ILF3 Interleukin enhancer binding factor 3, Chlorocebus sabaeus

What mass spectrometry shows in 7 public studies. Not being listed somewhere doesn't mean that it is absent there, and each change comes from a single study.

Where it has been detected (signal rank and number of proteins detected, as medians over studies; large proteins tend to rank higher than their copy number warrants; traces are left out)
COS-7 cells  #150 of 7900 (1 study)
Vero E6 cells (Chlorocebus sabaeus with Severe acute respiratory syndrome coronavirus 2)  #330 of 2900 (6 studies, 82 to 700)
Vero E6 cells  #780 of 5100 (2 studies, 86 to 1500)